Escherichia coli Threonylcarbamoyl-AMP synthase (tsaC) [P45748]

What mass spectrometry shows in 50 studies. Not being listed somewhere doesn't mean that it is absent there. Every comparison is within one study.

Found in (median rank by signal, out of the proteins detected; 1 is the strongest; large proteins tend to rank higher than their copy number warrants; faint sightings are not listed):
biofilm — no. 780 of 2400 (1 study)
cultured cells (Escherichia coli with Escherichia virus T7) — no. 970 of 2700 (1 study)
cultured cells — no. 900 of 1900 (40 studies, middle half 760 to 1000)
cultured cells (Escherichia coli with Piromyces finnis) — no. 860 of 1600 (1 study)
cultured cells (Escherichia coli with Escherichia phage hildybeyeler) — no. 1400 of 2400 (1 study)
biofilm (Proteus mirabilis with Escherichia coli) — no. 3200 of 5300 (1 study)
biofilm (Proteus mirabilis with Escherichia coli with Enterococcus faecalis) — no. 3400 of 5700 (1 study)

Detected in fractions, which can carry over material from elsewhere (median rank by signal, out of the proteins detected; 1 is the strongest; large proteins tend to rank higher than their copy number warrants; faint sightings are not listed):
cultured cells, 30S ribosomal particles — no. 300 of 1000 (1 study)

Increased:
aerobic vs anaerobic growth, wild type — uropathogenic Escherichia coli CFT073 cells grown in MOPS glucose minimal medium — 3.2x (n=3)
aerobic vs anaerobic growth, wild type — Escherichia coli K-12 MG1655 cells grown in MOPS glucose minimal medium — 2.9x (n=3)
90 min outgrowth vs stationary phase (0 min) — Escherichia coli K-12 cells growing in LB — 6.3x (n=2)

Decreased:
20S particles vs 30S particles, both in rneΔMTS strain — 20S particles from sucrose gradients of Escherichia coli K-12 cells vs 30S ribosomal particles from sucrose gradients of Escherichia coli K-12 cells — 2.5x (n=3)
early stationary phase vs exponential phase — Escherichia coli K-12 DH5α cells grown in M9LB medium — 1.5x (n=3)
nitroxoline-resistant mutant M1 vs wild type — Escherichia coli ATCC 25922 grown to early stationary phase in Mueller-Hinton broth — 1.6x (n=4)
5x rnpA49 amplification vs rnpA49 parent, both at 40 C — Escherichia coli K-12 MG1655 cultures — 1.5x (n=2)
evolved K4Me1 vs K4e parental strain, during mevalonate production — engineered formatotrophic Escherichia coli K4 strains carrying the mevalonate pathway plasmid — 2.2x (n=4)

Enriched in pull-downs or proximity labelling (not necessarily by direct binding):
Ap3A photoaffinity probe with UV vs beads only — streptavidin pull-downs from wild-type Escherichia coli cell lysate — quantified only in Ap3A probe (n=3)
Ap3A photoaffinity probe vs control compound con-1 — streptavidin pull-downs from wild-type Escherichia coli cell lysate — quantified only in Ap3A probe (n=3)
Ap3A photoaffinity probe with UV vs without UV — streptavidin pull-downs from wild-type Escherichia coli cell lysate — quantified only in Ap3A probe (n=3)
phosphohistidine analog probe pull-down vs methyl control probe pull-down — photoaffinity probe streptavidin pull-downs from Escherichia coli K-12 lysate — 3.5x (n=3)